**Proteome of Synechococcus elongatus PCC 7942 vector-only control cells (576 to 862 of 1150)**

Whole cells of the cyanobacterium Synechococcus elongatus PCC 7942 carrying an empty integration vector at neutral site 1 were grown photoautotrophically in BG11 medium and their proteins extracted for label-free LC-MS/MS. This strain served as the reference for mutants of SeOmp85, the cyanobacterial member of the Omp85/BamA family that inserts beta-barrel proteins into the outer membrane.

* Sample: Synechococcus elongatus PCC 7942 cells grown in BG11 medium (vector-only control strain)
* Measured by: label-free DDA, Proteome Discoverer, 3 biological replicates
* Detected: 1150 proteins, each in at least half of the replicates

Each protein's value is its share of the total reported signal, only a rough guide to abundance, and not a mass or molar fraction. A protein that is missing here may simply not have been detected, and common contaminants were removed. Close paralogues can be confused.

3-phosphoshikimate 1-carboxyvinyltransferase (aroA): 130 ppm; Uncharacterized protein (Synpcc7942_0551): 120 ppm; Aminotransferase (Synpcc7942_1794): 120 ppm; SPFH domain, Band 7 family protein (Synpcc7942_2412): 120 ppm; 1,4-alpha-glucan branching enzyme GlgB (glgB): 120 ppm; CBS (SEM0025): 120 ppm; Peptide deformylase (def): 120 ppm; 4-hydroxy-tetrahydrodipicolinate reductase (dapB): 120 ppm; DNA-binding dual master transcriptional regulator RpaA (rpaA): 120 ppm; UDP-glucose:tetrahydrobiopterin glucosyltransferase (Synpcc7942_1918): 120 ppm; Protein translocase subunit SecY (secY): 120 ppm; cysteine desulfurase (Synpcc7942_1738): 120 ppm; Heat shock protein DnaJ-like (Synpcc7942_0812): 120 ppm; Hfq-related domain-containing protein (Synpcc7942_1926): 120 ppm; Peptide methionine sulfoxide reductase MsrA (msrA): 120 ppm; Oxygen-dependent coproporphyrinogen-III oxidase (hemF): 120 ppm; Type 2 NADH dehydrogenase (Synpcc7942_0198): 120 ppm; Polyphosphate kinase-2-related domain-containing protein (Synpcc7942_0493): 120 ppm; Protein translocase subunit SecD (secD): 120 ppm; Cell division protein Ftn2 (Synpcc7942_1943): 120 ppm; Ribulose-phosphate 3-epimerase (rpe): 110 ppm; TPM domain-containing protein (Synpcc7942_1329): 110 ppm; Uncharacterized protein (Synpcc7942_0318): 110 ppm; F420-0:Gamma-glutamyl ligase (Synpcc7942_2400): 110 ppm; Uncharacterized protein (Synpcc7942_1776): 110 ppm; histidine kinase (Synpcc7942_2282): 110 ppm; Ribose-5-phosphate isomerase A (rpiA): 110 ppm.
Large ribosomal subunit protein bL35 (rpmI): 110 ppm; Orotidine 5'-phosphate decarboxylase (pyrF): 110 ppm; 3-mercaptopyruvate sulfurtransferase (Synpcc7942_2427): 110 ppm; Cyclic nucleotide-binding domain (cNMP-BD) protein (Synpcc7942_0235): 110 ppm; UDP-3-O-acylglucosamine N-acyltransferase (lpxD): 110 ppm; Anthranilate synthase component 1 (Synpcc7942_1003): 110 ppm; Adaptive-response sensory kinase SasA (sasA): 110 ppm; Glycerophosphoryl diester phosphodiesterase membrane domain-containing protein (Synpcc7942_2424): 110 ppm; CHRD domain-containing protein (Synpcc7942_2003): 110 ppm; SynR (synR): 110 ppm; ATPase (Synpcc7942_2148): 110 ppm; Thioredoxin (Synpcc7942_1793): 110 ppm; Plastid lipid-associated protein/fibrillin conserved domain-containing protein (Synpcc7942_0154): 110 ppm; RNA-binding region RNP-1 (Synpcc7942_0790): 110 ppm; 2-phytyl-1,4-naphtoquinone methyltransferase (menG): 110 ppm; Dihydroorotate dehydrogenase (quinone) (pyrD): 110 ppm; YCII-related domain-containing protein (Synpcc7942_0544): 110 ppm; DUF1350 domain-containing protein (Synpcc7942_1022): 110 ppm; Protease (Synpcc7942_0481): 110 ppm; Deoxyribodipyrimidine photo-lyase type I (Synpcc7942_0112): 110 ppm; Malonyl CoA-acyl carrier protein transacylase (Synpcc7942_1456): 110 ppm; Coenzyme Q-binding protein COQ10 START domain-containing protein (Synpcc7942_1511): 110 ppm; Slr0613 protein (Synpcc7942_1502): 110 ppm; PBS lyase HEAT-like repeat (Synpcc7942_1721): 110 ppm; N-acetylmuramic acid 6-phosphate etherase (murQ): 110 ppm; Uncharacterized protein (Synpcc7942_1267): 110 ppm; Uncharacterized protein (Synpcc7942_1661): 110 ppm.
Biosynthetic arginine decarboxylase (speA): 100 ppm; Cysteine--tRNA ligase (cysS): 100 ppm; Large ribosomal subunit protein bL31 (rpmE): 100 ppm; Glycerol dehydrogenase (Synpcc7942_1653): 100 ppm; FIST C-domain domain-containing protein (Synpcc7942_0360): 100 ppm; Glutamate-ammonia ligase, glutamine synthetase type III (Synpcc7942_0169): 100 ppm; Uncharacterized protein SEF0033 (SEF0033): 100 ppm; Methionyl-tRNA formyltransferase (fmt): 100 ppm; Diguanylate cyclase/phosphodiesterase with PAS/PAC and GAF sensor(S) (Synpcc7942_1158): 100 ppm; Tryptophan--tRNA ligase (trpS): 100 ppm; DUF3084 domain-containing protein (Synpcc7942_0128): 100 ppm; YlqD protein (Synpcc7942_0919): 100 ppm; Homoserine kinase (thrB): 100 ppm; HNH nuclease domain-containing protein (Synpcc7942_2307): 99 ppm; Anthranilate phosphoribosyltransferase (trpD): 99 ppm; Inositol monophosphate family protein (Synpcc7942_1763): 99 ppm; Diguanylate cyclase with GAF sensor (Synpcc7942_1643): 99 ppm; ATP-binding region, ATPase-like (SEM0037): 98 ppm; Dihydropteroate synthase (Synpcc7942_2303): 97 ppm; Orotate phosphoribosyltransferase (pyrE): 96 ppm; Uncharacterized AAA domain-containing protein ycf46 (Synpcc7942_1620): 95 ppm; Flavin prenyltransferase UbiX (ubiX): 95 ppm; Transcriptional regulator, XRE family (Synpcc7942_0077): 95 ppm; Organic solvent tolerance-like N-terminal domain-containing protein (Synpcc7942_0514): 95 ppm; Porphobilinogen deaminase (hemC): 94 ppm; Adenosylmethionine-8-amino-7-oxononanoate aminotransferase (bioA): 94 ppm; Probable small ribosomal subunit protein cS23 (mut3G): 94 ppm.
ATP-dependent Clp protease proteolytic subunit (clpP2): 94 ppm; Cyanobacterial aminoacyl-tRNA synthetase CAAD domain-containing protein (Synpcc7942_1832): 94 ppm; TPR repeat-containing protein Synpcc7942_0270 (Synpcc7942_0270): 92 ppm; Photosystem I assembly protein Ycf4 (ycf4): 92 ppm; Quinolinate synthase (nadA): 92 ppm; Transcriptional regulator, GntR family (Synpcc7942_0090): 92 ppm; Uncharacterized protein SEM0007 (SEM0007): 91 ppm; Bifunctional protein GlmU (glmU): 91 ppm; beta-lactamase (Synpcc7942_0826): 90 ppm; Chaperon-like protein for quinone binding in photosystem II (Synpcc7942_2425): 90 ppm; Nucleoside triphosphate pyrophosphatase (Synpcc7942_0209): 90 ppm; Thioesterase domain-containing protein (Synpcc7942_0701): 89 ppm; 30S ribosomal protein S20 (Synpcc7942_0347): 88 ppm; Glutathione synthetase (gshB): 88 ppm; Glycosyl transferase (Synpcc7942_2294): 87 ppm; Mg chelatase-related protein (Synpcc7942_1391): 86 ppm; 4-hydroxy-3-methylbut-2-enyl diphosphate reductase (ispH): 86 ppm; Sigma-24 (FecI-like) (Synpcc7942_2004): 85 ppm; Aminomethyltransferase (gcvT): 84 ppm; Transcription antitermination protein NusB (nusB): 84 ppm; Nitrilase-like (Synpcc7942_2358): 84 ppm; Pyrroline-5-carboxylate reductase (proC): 83 ppm; Uroporphyrinogen-III synthase (hemD): 83 ppm; Uncharacterized protein (Synpcc7942_1127): 83 ppm; ATPase (Synpcc7942_0960): 83 ppm; Uncharacterized protein (Synpcc7942_1039): 83 ppm; Haloalkane dehalogenase (Synpcc7942_0901): 82 ppm.
HAD-superfamily hydrolase subfamily IA, variant 3 (Synpcc7942_1885): 82 ppm; Valine--tRNA ligase (valS): 82 ppm; 15-cis-phytoene desaturase (pds): 82 ppm; 2,3-bisphosphoglycerate-independent phosphoglycerate mutase (gpmI): 82 ppm; Protein serine/threonine phosphatase (Synpcc7942_1130): 81 ppm; Tryptophan synthase alpha chain (trpA): 80 ppm; Fructokinase (Synpcc7942_0116): 80 ppm; ATPase (Synpcc7942_2109): 80 ppm; Exoribonuclease II (Synpcc7942_1124): 79 ppm; Serine/threonine-protein kinase B (Synpcc7942_1294): 79 ppm; Modulator of DNA gyrase (Synpcc7942_1289): 79 ppm; Circadian clock oscillator protein KaiA (kaiA): 79 ppm; 33 kDa chaperonin (hslO): 79 ppm; Thioredoxin reductase (Synpcc7942_0623): 79 ppm; Bicarbonate transport system permease protein CmpB (cmpB): 78 ppm; 3-deoxy-manno-octulosonate cytidylyltransferase (kdsB): 78 ppm; Polyphosphate kinase (ppk): 78 ppm; DUF1257 domain-containing protein (Synpcc7942_0418): 78 ppm; Uncharacterized protein (Synpcc7942_2006): 77 ppm; Plasmid maintenance protein (pmaA): 77 ppm; NAD(P)H-quinone oxidoreductase subunit 2 (ndhB): 77 ppm; Ribosomal silencing factor RsfS (rsfS): 76 ppm; Indole-3-glycerol phosphate synthase (trpC): 75 ppm; Acetyl-coenzyme A carboxylase carboxyl transferase subunit alpha (accA): 74 ppm; Aminotransferase (Synpcc7942_2258): 74 ppm; CheW protein (Synpcc7942_1016): 74 ppm; PhoH-like protein (Synpcc7942_1775): 74 ppm.
Penicillin V acylase. Cysteine peptidase. MEROPS family C59 (Synpcc7942_2150): 73 ppm; Diaminopimelate decarboxylase (lysA): 73 ppm; Uncharacterized protein (Synpcc7942_0581): 72 ppm; Maintenance of carboxysome distribution protein A (mcdA): 72 ppm; 2-C-methyl-D-erythritol 2,4-cyclodiphosphate synthase (ispF): 72 ppm; 1,4-dihydroxy-2-naphthoyl-CoA synthase (menB): 71 ppm; Glutaredoxin (Synpcc7942_2323): 71 ppm; YjbQ family protein (Synpcc7942_0078): 71 ppm; BFN domain-containing protein (Synpcc7942_1071): 71 ppm; Serine/threonine protein kinase (Synpcc7942_1121): 71 ppm; Pentapeptide repeat (Synpcc7942_0521): 71 ppm; 5'-nucleotidase SurE (surE): 71 ppm; Glutamine synthetase inactivating factor IF7 (Synpcc7942_0900): 70 ppm; RNA-binding S4 (Synpcc7942_1503): 69 ppm; Uncharacterized protein (Synpcc7942_2395): 69 ppm; Phosphoribosylformylglycinamidine synthase subunit PurQ (purQ): 69 ppm; Carboxysome assembly protein CcmN (ccmN): 69 ppm; NAD(P)H dehydrogenase, subunit NdhF3 family (ndhF3): 69 ppm; Two component transcriptional regulator, LuxR family (Synpcc7942_1860): 68 ppm; Fumarate hydratase class II (fumC): 68 ppm; DNA 3'-5' helicase (Synpcc7942_1157): 68 ppm; HAD-superfamily IA hydrolase, REG-2-like (Synpcc7942_2509): 68 ppm; Formyltetrahydrofolate deformylase (purU): 67 ppm; Uncharacterized protein (Synpcc7942_2187): 67 ppm; Probable short chain dehydrogenase (Synpcc7942_2584): 66 ppm; Probable porin major outer membrane protein (Synpcc7942_1607): 66 ppm; Uncharacterized protein (Synpcc7942_1773): 66 ppm.
Uncharacterized protein SED0012 (SED0012): 66 ppm; Acetolactate synthase (Synpcc7942_0139): 66 ppm; Sulfate/thiosulfate import ATP-binding protein CysA (cysA): 65 ppm; Iron deficiency-induced protein A (idiA): 65 ppm; Transposase (Synpcc7942_0395): 65 ppm; Methyltransferase type 11 domain-containing protein (Synpcc7942_0496): 65 ppm; Glycosyl transferase family 8 (Synpcc7942_1271): 64 ppm; RuBisCO accumulation factor 1 (raf1): 64 ppm; Uncharacterized protein (Synpcc7942_1914): 64 ppm; Putative thiosulfate sulfurtransferase (rhdA): 63 ppm; ATPase (SEA0032): 63 ppm; Pilin-like protein (Synpcc7942_2479): 63 ppm; Glucokinase (glk): 62 ppm; Cytochrome b-c1 complex subunit 2, mitochondrial (Synpcc7942_0375): 62 ppm; DUF2808 domain-containing protein (Synpcc7942_1613): 62 ppm; Malate dehydrogenase (Oxaloacetate decarboxylating) (Synpcc7942_1297): 62 ppm; Pyruvate-flavodoxin oxidoreductase (Synpcc7942_2384): 61 ppm; Chaperone protein dnaK3 (dnaK3): 61 ppm; Thiazole synthase (thiG): 61 ppm; UPF0182 protein Synpcc7942_1783 (Synpcc7942_1783): 61 ppm; Circadian input-output histidine kinase CikA (cikA): 61 ppm; HAD-superfamily hydrolase subfamily IIB (Synpcc7942_0808): 60 ppm; Dihydroorotate dehydrogenase catalytic domain-containing protein (Synpcc7942_2385): 60 ppm; Band 7 protein (SEA0026): 60 ppm; HTH cro/C1-type domain-containing protein (Synpcc7942_0013): 60 ppm; Uncharacterized protein (Synpcc7942_2262): 60 ppm; Protein kinase domain-containing protein (Synpcc7942_1778): 59 ppm.
Phosphomethylpyrimidine synthase (thiC): 59 ppm; Ribosomal large subunit pseudouridine synthase B (Synpcc7942_1010): 59 ppm; DUF2839 domain-containing protein (Synpcc7942_0658): 59 ppm; Cytosine deaminase (Synpcc7942_0568): 59 ppm; dTDP-4-dehydrorhamnose 3,5-epimerase (Synpcc7942_2098): 59 ppm; Phosphodiester glycosidase domain-containing protein (Synpcc7942_0889): 59 ppm; Pyridoxine 5'-phosphate synthase (pdxJ): 58 ppm; LD-carboxypeptidase (Synpcc7942_1963): 57 ppm; Bacterial Pleckstrin homology domain-containing protein (Synpcc7942_2411): 57 ppm; mRNA-binding protein (Synpcc7942_1826): 57 ppm; Diguanylate cyclase (GGDEF domain) (Synpcc7942_1298): 57 ppm; Cofactor assembly of complex C subunit B (Synpcc7942_0675): 57 ppm; Glycosyl hydrolase-like 10 domain-containing protein (Synpcc7942_2357): 56 ppm; Cobalt-factor II C20-methyltransferase / precorrin-2 C20-methyltransferase (Synpcc7942_1853): 56 ppm; Pleiotropic regulatory protein-like (Synpcc7942_0071): 56 ppm; Uncharacterized protein (Synpcc7942_1876): 56 ppm; Transcriptional regulator, ABC transporter (Synpcc7942_2417): 56 ppm; Biopolymer transport ExbD like protein (Synpcc7942_2428): 56 ppm; Carotene isomerase (Synpcc7942_1723): 55 ppm; Protein nucleotidyltransferase YdiU (ydiU): 55 ppm; Uncharacterized protein (Synpcc7942_2281): 55 ppm; Anhydro-N-acetylmuramic acid kinase (anmK): 55 ppm; NfeD-like C-terminal domain-containing protein (Synpcc7942_2500): 55 ppm; Transport permease protein (Synpcc7942_2149): 55 ppm; MEKHLA domain-containing protein (Synpcc7942_0268): 55 ppm; prolycopene isomerase (Synpcc7942_1246): 54 ppm; Carboxysome assembly protein CcmO (ccmO): 54 ppm.
Molecular chaperone DnaJ (Synpcc7942_0558): 54 ppm; Carboxysome shell vertex protein CcmL (ccmL): 54 ppm; GDP-mannose 4,6-dehydratase (gmd): 54 ppm; Glutamyl-tRNA reductase (hemA): 53 ppm; Uroporphyrinogen-III C-methyltransferase (cobA): 53 ppm; Curli production assembly/transport component CsgG (Synpcc7942_1695): 53 ppm; Probable ferredoxin (Synpcc7942_0698): 53 ppm; Blue-copper-protein-like protein (Synpcc7942_2540): 52 ppm; Dethiobiotin synthase (Synpcc7942_2112): 52 ppm; Elongator protein 3/MiaB/NifB (Synpcc7942_1621): 52 ppm; Glutamine synthetase (glnA): 51 ppm; 3-hydroxyacid dehydrogenase (Synpcc7942_1857): 51 ppm; aspartate kinase (Synpcc7942_1001): 51 ppm; Secretion protein HlyD (Synpcc7942_2152): 50 ppm; VCBS repeat-containing protein (Synpcc7942_0769): 50 ppm; Elongation factor 4 (lepA): 50 ppm; Potassium-transporting ATPase ATP-binding subunit (kdpB): 50 ppm; RNA polymerase sigma factor (Synpcc7942_1849): 50 ppm; Threonine synthase (Synpcc7942_2612): 50 ppm; Methylthioribose-1-phosphate isomerase (mtnA): 50 ppm; Uncharacterized protein (Synpcc7942_0114): 50 ppm; Restriction endonuclease type IV Mrr domain-containing protein (Synpcc7942_0760): 50 ppm; GTPase Der (der): 50 ppm; Large ribosomal subunit protein bL20 (rplT): 50 ppm; TPR repeat (Synpcc7942_0910): 49 ppm; Histidinol-phosphate aminotransferase (hisC): 49 ppm; S-adenosylmethionine:tRNA ribosyltransferase-isomerase (queA): 49 ppm.
Ester cyclase (Synpcc7942_0524): 49 ppm; Molybdopterin molybdenumtransferase (moeA): 49 ppm; Lipoprotein (Synpcc7942_1395): 49 ppm; Inorganic pyrophosphatase (ppa): 48 ppm; 3-dehydroquinate synthase (aroB): 48 ppm; Probable glycosyl transferase (Synpcc7942_2081): 48 ppm; Zinc-binding oxidoreductase (Synpcc7942_B2642): 48 ppm; Sec-independent protein translocase protein TatA (tatA): 47 ppm; N5-carboxyaminoimidazole ribonucleotide mutase (pur6): 47 ppm; Cell wall hydrolase/autolysin (Synpcc7942_0714): 47 ppm; Magnesium-protoporphyrin IX monomethyl ester [oxidative] cyclase (acsF): 46 ppm; Thymidylate kinase (tmk): 46 ppm; NAD(P) transhydrogenase subunit beta (Synpcc7942_1610): 46 ppm; Cyclic nucleotide-binding domain (cNMP-BD) protein (Synpcc7942_1905): 46 ppm; Nuclease SbcCD subunit C (Synpcc7942_2009): 46 ppm; ATP-dependent dethiobiotin synthetase BioD (bioD): 46 ppm; NAD(P)H-quinone oxidoreductase subunit O (ndhO): 45 ppm; Mannose-1-phosphate guanyltransferase (Synpcc7942_0498): 45 ppm; UDP-3-O-acyl-N-acetylglucosamine deacetylase (lpxC): 44 ppm; Two component transcriptional regulator, winged helix family (Synpcc7942_0556): 44 ppm; Metallothionein (smtA): 44 ppm; Aminotransferase (Synpcc7942_2545): 44 ppm; Phosphoglycerate mutase (Synpcc7942_0485): 44 ppm; mannose-1-phosphate guanylyltransferase (Synpcc7942_1608): 44 ppm; Uncharacterized protein (Synpcc7942_0759): 43 ppm; UDP-galactopyranose mutase (Synpcc7942_0946): 43 ppm; Periplasmic oligopeptide-binding (Synpcc7942_0821): 42 ppm.
Inositol-1-monophosphatase (Synpcc7942_2582): 42 ppm; UDP-N-acetylglucosamine 1-carboxyvinyltransferase (murA): 42 ppm; Citrate synthase (Synpcc7942_0612): 41 ppm; Gamma-glutamyltransferase. Threonine peptidase. MEROPS family T03 (Synpcc7942_0185): 41 ppm; DEAD/DEAH box helicase-like (Synpcc7942_1324): 41 ppm; ATPase (Synpcc7942_0815): 41 ppm; DUF4079 domain-containing protein (Synpcc7942_0465): 40 ppm; Secretion protein HlyD (Synpcc7942_0553): 40 ppm; Riboflavin biosynthesis protein RibBA (ribBA): 40 ppm; PD-(D/E)XK endonuclease-like domain-containing protein (Synpcc7942_1156): 40 ppm; Uncharacterized protein (Synpcc7942_1551): 40 ppm; Glycerol-3-phosphate dehydrogenase [NAD(P)+] (gpsA): 40 ppm; Ycf66-like protein (Synpcc7942_2015): 40 ppm; Riboflavin synthase (Synpcc7942_1624): 40 ppm; Glycosyltransferase family 28 N-terminal domain-containing protein (Synpcc7942_2034): 39 ppm; Nuclease (SNase-like) (Synpcc7942_2144): 39 ppm; Glutaredoxin (Synpcc7942_1145): 39 ppm.